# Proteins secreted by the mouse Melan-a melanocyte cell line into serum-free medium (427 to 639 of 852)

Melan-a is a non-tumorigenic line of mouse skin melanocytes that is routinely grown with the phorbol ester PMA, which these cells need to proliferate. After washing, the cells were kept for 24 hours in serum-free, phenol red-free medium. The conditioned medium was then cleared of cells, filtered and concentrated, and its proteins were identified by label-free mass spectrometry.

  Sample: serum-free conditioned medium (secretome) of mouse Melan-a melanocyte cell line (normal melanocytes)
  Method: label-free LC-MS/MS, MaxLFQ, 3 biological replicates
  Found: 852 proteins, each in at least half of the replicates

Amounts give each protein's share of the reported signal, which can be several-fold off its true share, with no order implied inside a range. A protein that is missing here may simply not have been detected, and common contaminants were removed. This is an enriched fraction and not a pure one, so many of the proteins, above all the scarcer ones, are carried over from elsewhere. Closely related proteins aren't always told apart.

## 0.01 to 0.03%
  Abracl, Costars family protein ABRACL
  Acot7, Cytosolic acyl coenzyme A thioester hydrolase: annotated in: cytoplasm and cytosol
  Actn1, Alpha-actinin-1: annotated in: cytoplasm and cytoskeleton
  Ahsa1, Activator of 90 kDa heat shock protein ATPase homolog 1: annotated in: cytoplasm and cytosol
  Aldoc, Fructose-bisphosphate aldolase C
  Angptl2, Angiopoietin-related protein 2: annotated in: secreted
  Anp32b, Acidic leucine-rich nuclear phosphoprotein 32 family member B: annotated in: nucleus
  Ap1b1, AP-1 complex subunit beta-1: annotated in: cytoplasmic vesicle and clathrin-coated vesicle membrane
  Apex1, DNA repair nuclease/redox regulator APEX1: annotated in: nucleus and nucleolus
  Arcn1, Coatomer subunit delta: annotated in: cytoplasm and Golgi
  Art3, Ecto-ADP-ribosyltransferase 3: annotated in: cell membrane
  Atp1a1, Sodium/potassium-transporting ATPase subunit alpha-1: annotated in: cell membrane and basolateral cell membrane
  Atp6v1g1, V-type proton ATPase subunit G 1: annotated in: apical cell membrane
  B4gat1, Beta-1,4-glucuronyltransferase 1: annotated in: Golgi
  Blmh, Bleomycin hydrolase: annotated in: cytoplasm and cytoplasmic granule
  Capg, Macrophage-capping protein: annotated in: nucleus and cytoplasm
  Cars1, Cysteine--tRNA ligase, cytoplasmic: annotated in: cytoplasm
  Cct4, T-complex protein 1 subunit delta: annotated in: cytoplasm and melanosome
  Cdv3, Protein CDV3: annotated in: cytoplasm
  Ciapin1, Anamorsin: annotated in: cytoplasm and nucleus
  Clta, Clathrin light chain A: annotated in: cytoplasmic vesicle membrane and membrane
  Cops3, COP9 signalosome complex subunit 3: annotated in: cytoplasm and nucleus
  Cops4, COP9 signalosome complex subunit 4: annotated in: cytoplasm and nucleus
  Crk, Adapter molecule crk: annotated in: cytoplasm and cell membrane
  Cs, Citrate synthase, mitochondrial: annotated in: mitochondrion
  Cttn, Src substrate cortactin: annotated in: cytoplasm and cytoskeleton
  Dars1, Aspartate--tRNA ligase, cytoplasmic: annotated in: cytoplasm
  Dbnl, Drebrin-like protein: annotated in: cytoplasm and cytoskeleton
  Dcps, m7GpppX diphosphatase: annotated in: cytoplasm and nucleus
  Dctn1, Dynactin subunit 1: annotated in: cytoplasm and cytoskeleton
  Ddb1, DNA damage-binding protein 1: annotated in: cytoplasm and nucleus
  Ddx5, Probable ATP-dependent RNA helicase DDX5: annotated in: nucleus and nucleolus
  Dhx9, ATP-dependent RNA helicase A: annotated in: nucleus and nucleoplasm
  Dip2b, Disco-interacting protein 2 homolog B: annotated in: cell projection and dendrite
  Dnph1, 5-hydroxymethyl-dUMP N-hydrolase: annotated in: cytoplasm and nucleus
  Dpp7, Dipeptidyl peptidase 2: annotated in: lysosome and cytoplasmic vesicle
  Eci1, Enoyl-CoA delta isomerase 1, mitochondrial: annotated in: mitochondrion
  Eif2s2, Eukaryotic translation initiation factor 2 subunit 2: annotated in: cytoplasm and cytosol
  Eif3c, Eukaryotic translation initiation factor 3 subunit C: annotated in: cytoplasm
  Eif3g, Eukaryotic translation initiation factor 3 subunit G: annotated in: cytoplasm and nucleus
  Eif3i, Eukaryotic translation initiation factor 3 subunit I: annotated in: cytoplasm
  Eif3j1/Eif3j2, Eukaryotic translation initiation factor 3 subunit J-A: annotated in: cytoplasm
  Eif3l, Eukaryotic translation initiation factor 3 subunit L: annotated in: cytoplasm
  Eif5b, Eukaryotic translation initiation factor 5B: annotated in: cytoplasm
  Elavl1, ELAV-like protein 1: annotated in: cytoplasm and nucleus
  Eprs1, Bifunctional glutamate/proline--tRNA ligase: annotated in: cytoplasm and cytosol
  Erp44, Endoplasmic reticulum resident protein 44: annotated in: endoplasmic reticulum
  Etf1, Eukaryotic peptide chain release factor subunit 1: annotated in: cytoplasm
  Etfb, Electron transfer flavoprotein subunit beta: annotated in: mitochondrion
  Ezr, Ezrin: annotated in: apical cell membrane and cell projection
  Fam3c, Protein FAM3C: annotated in: secreted and cytoplasmic vesicle
  Fh, Fumarate hydratase, mitochondrial: annotated in: mitochondrion and cytoplasm
  Flnb, Filamin-B: annotated in: cytoplasm and cell cortex
  Flrt3, Leucine-rich repeat transmembrane protein FLRT3: annotated in: cell membrane and presynaptic cell membrane
  Fus, RNA-binding protein FUS: annotated in: nucleus
  G6pdx, Glucose-6-phosphate 1-dehydrogenase X: annotated in: cytoplasm and cytosol
  Galm, Galactose mutarotase: annotated in: cytoplasm
  Gart, Trifunctional purine biosynthetic protein adenosine-3
  Glud1, Glutamate dehydrogenase 1, mitochondrial: annotated in: mitochondrion and endoplasmic reticulum
  Gmfb, Glia maturation factor beta
  Gnpda1, Glucosamine-6-phosphate deaminase 1: annotated in: cytoplasm
  Grb2, Growth factor receptor-bound protein 2: annotated in: nucleus and cytoplasm
  Gspt2/Gspt1, Eukaryotic peptide chain release factor GTP-binding subunit ERF3B: annotated in: cytoplasm
  Gsr, Glutathione reductase, mitochondrial: annotated in: mitochondrion and cytoplasm
  Gusb, Beta-glucuronidase: annotated in: lysosome and endoplasmic reticulum
  Hadh, Hydroxyacyl-coenzyme A dehydrogenase, mitochondrial: annotated in: mitochondrion and nucleus
  Hexa, Beta-hexosaminidase subunit alpha: annotated in: lysosome
  Idh1, Isocitrate dehydrogenase [NADP] cytoplasmic: annotated in: cytoplasm and cytosol
  Idh2, Isocitrate dehydrogenase [NADP], mitochondrial: annotated in: mitochondrion
  Ifnar2, Interferon alpha/beta receptor 2: annotated in: cell membrane and secreted
  Igf2r, Cation-independent mannose-6-phosphate receptor: annotated in: Golgi and endosome membrane
  Igsf8, Immunoglobulin superfamily member 8: annotated in: cell membrane
  Ilf2, Interleukin enhancer-binding factor 2: annotated in: nucleus and nucleolus
  Khsrp, Far upstream element-binding protein 2: annotated in: nucleus and cytoplasm
  Kif5b, Kinesin-1 heavy chain: annotated in: cytoplasm and cytoskeleton
  Lama4, Laminin subunit alpha-4: annotated in: secreted and extracellular space
  Lima1, LIM domain and actin-binding protein 1: annotated in: cytoplasm and cell junction
  Man2b2, Epididymis-specific alpha-mannosidase: annotated in: secreted
  Manf, Mesencephalic astrocyte-derived neurotrophic factor: annotated in: secreted and endoplasmic reticulum
  Map4, Microtubule-associated protein 4: annotated in: cytoplasm and cytoskeleton
  Mydgf, Myeloid-derived growth factor: annotated in: secreted and endoplasmic reticulum
  Myg1, MYG1 exonuclease: annotated in: nucleus and nucleoplasm
  Mylk, Myosin light chain kinase, smooth muscle: annotated in: cytoplasm and cell projection
  Naga, Alpha-N-acetylgalactosaminidase: annotated in: lysosome
  Nap1l1, Nucleosome assembly protein 1-like 1: annotated in: nucleus and cytoplasm
  Nars1, Asparagine--tRNA ligase, cytoplasmic: annotated in: cytoplasm
  Nasp, Nuclear autoantigenic sperm protein: annotated in: cytoplasm and nucleus
  Ndrg1, Protein NDRG1: annotated in: cytoplasm and cytosol
  Nmt1, Glycylpeptide N-tetradecanoyltransferase 1: annotated in: cytoplasm and cytosol
  Nudt5, ADP-sugar pyrophosphatase: annotated in: nucleus
  Nutf2, Nuclear transport factor 2: annotated in: cytoplasm and cytosol
  Oaf, Out at first protein homolog
  Ostf1, Osteoclast-stimulating factor 1: annotated in: cytoplasm
  Oxct1, Succinyl-CoA:3-ketoacid coenzyme A transferase 1, mitochondrial: annotated in: mitochondrion
  Pafah1b1, Platelet-activating factor acetylhydrolase IB subunit beta: annotated in: cytoplasm and cytoskeleton
  Pafah1b2, Platelet-activating factor acetylhydrolase IB subunit alpha2: annotated in: cytoplasm
  Pcna, Proliferating cell nuclear antigen: annotated in: nucleus
  Pepd, Xaa-Pro dipeptidase
  Pfdn2, Prefoldin subunit 2: annotated in: nucleus and cytoplasm
  Pfdn6, Prefoldin subunit 6
  Pgm2, Phosphopentomutase: annotated in: cytoplasm and cytosol
  Phpt1, 14 kDa phosphohistidine phosphatase: annotated in: cytoplasm
  Ppp1ca, Serine/threonine-protein phosphatase PP1-alpha catalytic subunit: annotated in: cytoplasm and nucleus
  Prdx3, Thioredoxin-dependent peroxide reductase, mitochondrial: annotated in: mitochondrion and cytoplasm
  Prkar1a, cAMP-dependent protein kinase type I-alpha regulatory subunit: annotated in: cell membrane
  Pros1, Vitamin K-dependent protein S: annotated in: secreted
  Prss23, Serine protease 23: annotated in: secreted
  Psmb2, Proteasome subunit beta type-2: annotated in: cytoplasm and nucleus
  Psmb3, Proteasome subunit beta type-3: annotated in: cytoplasm and nucleus
  Psmc4, 26S proteasome regulatory subunit 6B: annotated in: cytoplasm and nucleus
  Psmc5, 26S proteasome regulatory subunit 8: annotated in: cytoplasm and nucleus
  Psmd1, 26S proteasome non-ATPase regulatory subunit 1
  Psmd13, 26S proteasome non-ATPase regulatory subunit 13
  Psmd2, 26S proteasome non-ATPase regulatory subunit 2
  Psmd5, 26S proteasome non-ATPase regulatory subunit 5
  Psmd6, 26S proteasome non-ATPase regulatory subunit 6
  Ptbp1, Polypyrimidine tract-binding protein 1: annotated in: nucleus
  Ptges3, Prostaglandin E synthase 3: annotated in: cytoplasm
  Ptpa, Serine/threonine-protein phosphatase 2A activator: annotated in: cytoplasm and nucleus
  Pygb, Glycogen phosphorylase, brain form
  Qdpr, Dihydropteridine reductase
  Rab11b/Rab11a, Ras-related protein Rab-11B: annotated in: recycling endosome membrane and cytoplasmic vesicle
  Rab7a, Ras-related protein Rab-7a: annotated in: cytoplasmic vesicle and phagosome membrane
  Rac1/Rac3, Ras-related C3 botulinum toxin substrate 1: annotated in: cell membrane and melanosome
  Ranbp3, Ran-binding protein 3: annotated in: cytoplasm and nucleus
  Rbm3, RNA-binding protein 3: annotated in: nucleus and cytoplasm
  Rbmx/Rbmxl1, RNA-binding motif protein, X chromosome: annotated in: nucleus
  Rcc2, Protein RCC2: annotated in: nucleus and nucleolus
  Renbp, N-acylglucosamine 2-epimerase
  Rhoa/Rhoc/Rhob, Transforming protein RhoA: annotated in: cell membrane and cytoplasm
  Rnh1, Ribonuclease inhibitor: annotated in: cytoplasm and nucleus
  Robo1, Roundabout homolog 1: annotated in: cell membrane and cell projection
  Rpl12, Large ribosomal subunit protein uL11: annotated in: cytoplasm
  Rpl13, Large ribosomal subunit protein eL13: annotated in: cytoplasm
  Rpl14, Large ribosomal subunit protein eL14: annotated in: cytoplasm
  Rpl22, Large ribosomal subunit protein eL22: annotated in: cytoplasm
  Rpl23a, Large ribosomal subunit protein uL23: annotated in: cytoplasm and nucleus
  Rpl30, Large ribosomal subunit protein eL30: annotated in: cytoplasm
  Rps13, Small ribosomal subunit protein uS15: annotated in: cytoplasm and nucleus
  Rps14, Small ribosomal subunit protein uS11: annotated in: cytoplasm and nucleus
  Rps15a, Small ribosomal subunit protein uS8: annotated in: cytoplasm and nucleus
  Rps18, Small ribosomal subunit protein uS13: annotated in: cytoplasm
  Rps21, Small ribosomal subunit protein eS21: annotated in: cytoplasm and cytosol
  Ruvbl1, RuvB-like 1: annotated in: nucleus and nucleoplasm
  Safb/Safb2, Scaffold attachment factor B1: annotated in: nucleus
  Sarnp, SAP domain-containing ribonucleoprotein: annotated in: nucleus
  Scpep1, Retinoid-inducible serine carboxypeptidase: annotated in: secreted
  Scrn1, Secernin-1: annotated in: cytoplasm
  Sdc4, Syndecan-4: annotated in: membrane and secreted
  Selenbp1/Selenbp2, Methanethiol oxidase: annotated in: nucleus and cytoplasm
  Sema3b, Semaphorin-3B: annotated in: secreted
  Septin11, Septin-11: annotated in: cytoplasm and cytoskeleton
  Serpinb6, Serpin B6: annotated in: cytoplasm
  Shmt2, Serine hydroxymethyltransferase, mitochondrial: annotated in: mitochondrion and cytoplasm
  Skp1, S-phase kinase-associated protein 1
  Snrpb/Snrpn, Small nuclear ribonucleoprotein-associated protein B: annotated in: cytoplasm and cytosol
  Snrpd1, Small nuclear ribonucleoprotein Sm D1: annotated in: cytoplasm and cytosol
  Snrpd2, Small nuclear ribonucleoprotein Sm D2: annotated in: cytoplasm and cytosol
  Snrpd3, Small nuclear ribonucleoprotein Sm D3: annotated in: cytoplasm and cytosol
  Snx1, Sorting nexin-1: annotated in: endosome membrane and Golgi
  Sod2, Superoxide dismutase [Mn], mitochondrial: annotated in: mitochondrion
  Sort1, Sortilin: annotated in: Golgi and endosome membrane
  Spart, Spartin: annotated in: cytoplasm and midbody
  Srsf7, Serine/arginine-rich splicing factor 7: annotated in: nucleus and cytoplasm
  St3gal6, Type 2 lactosamine alpha-2,3-sialyltransferase: annotated in: Golgi
  Stmn1, Stathmin: annotated in: cytoplasm and cytoskeleton
  Stx7, Syntaxin-7: annotated in: early endosome membrane
  Sub1, Activated RNA polymerase II transcriptional coactivator p15: annotated in: nucleus
  Sugt1, Protein SGT1 homolog: annotated in: cytoplasm and nucleus
  Sulf2, Extracellular sulfatase Sulf-2: annotated in: endoplasmic reticulum and Golgi
  Tbca, Tubulin-specific chaperone A: annotated in: cytoplasm and cytoskeleton
  Tcp1, T-complex protein 1 subunit alpha: annotated in: cytoplasm and cytosol
  Thop1, Thimet oligopeptidase: annotated in: cytoplasm
  Tjp2, Tight junction protein 2: annotated in: cell junction and adherens junction
  Tmsb4x, Thymosin beta-4: annotated in: cytoplasm and cytoskeleton
  Trim28, Transcription intermediary factor 1-beta: annotated in: nucleus
  Twf1, Twinfilin-1: annotated in: cytoplasm and cytoskeleton
  Txnrd1, Thioredoxin reductase 1, cytoplasmic: annotated in: cytoplasm
  Uchl3/Uchl4, Ubiquitin carboxyl-terminal hydrolase isozyme L3: annotated in: cytoplasm
  Uso1, General vesicular transport factor p115: annotated in: cytoplasm and cytosol
  Usp14, Ubiquitin carboxyl-terminal hydrolase 14: annotated in: cytoplasm and cell membrane

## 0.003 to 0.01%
  Acat1, Acetyl-CoA acetyltransferase, mitochondrial: annotated in: mitochondrion
  Acat2, Acetyl-CoA acetyltransferase, cytosolic: annotated in: cytoplasm and cytosol
  Aga, N(4)-(beta-N-acetylglucosaminyl)-L-asparaginase: annotated in: lysosome
  Aimp1, Aminoacyl tRNA synthase complex-interacting multifunctional protein 1: annotated in: nucleus and cytoplasm
  Atp6ap2, Renin receptor: annotated in: endoplasmic reticulum and lysosome
  Capza1, F-actin-capping protein subunit alpha-1: annotated in: cytoplasm and cytoskeleton
  Cndp2, Cytosolic non-specific dipeptidase: annotated in: cytoplasm
  Cnn3, Calponin-3
  Copb1, Coatomer subunit beta: annotated in: cytoplasm and Golgi
  Copb2, Coatomer subunit beta': annotated in: cytoplasm and cytosol
  Cyrib, CYFIP-related Rac1 interactor B: annotated in: membrane and mitochondrion
  Dld, Dihydrolipoyl dehydrogenase, mitochondrial: annotated in: mitochondrion and nucleus
  Epdr1, Mammalian ependymin-related protein 1: annotated in: lysosome and secreted
  Esd, S-formylglutathione hydrolase: annotated in: cytoplasm and cytoplasmic vesicle
  Hibadh, 3-hydroxyisobutyrate dehydrogenase, mitochondrial: annotated in: mitochondrion
  Hk1, Hexokinase-1: annotated in: mitochondrion and cytoplasm
  Ide, Insulin-degrading enzyme: annotated in: cytoplasm and cytosol
  Lap3, Cytosol aminopeptidase: annotated in: cytoplasm
  Man2a1, Alpha-mannosidase 2: annotated in: Golgi
  Nap1l4, Nucleosome assembly protein 1-like 4: annotated in: nucleus and cytoplasm
  Pcbp2/Pcbp3, Poly(rC)-binding protein 2: annotated in: nucleus and cytoplasm
  Pdap1, 28 kDa heat- and acid-stable phosphoprotein
  Pfas, Phosphoribosylformylglycinamidine synthase: annotated in: cytoplasm
  Psmd9, 26S proteasome non-ATPase regulatory subunit 9
  Rrbp1, Ribosome-binding protein 1: annotated in: endoplasmic reticulum
  S100b, Protein S100-B: annotated in: cytoplasm and nucleus
  Sirpa, Tyrosine-protein phosphatase non-receptor type substrate 1: annotated in: membrane
  Slc3a2, Amino acid transporter heavy chain SLC3A2: annotated in: apical cell membrane and cell membrane
  Ssb, Lupus La protein homolog: annotated in: nucleus
  Tfrc, Transferrin receptor protein 1: annotated in: cell membrane and melanosome
  Tsn, Translin: annotated in: cytoplasm and nucleus
  Vps26a, Vacuolar protein sorting-associated protein 26A: annotated in: cytoplasm and endosome membrane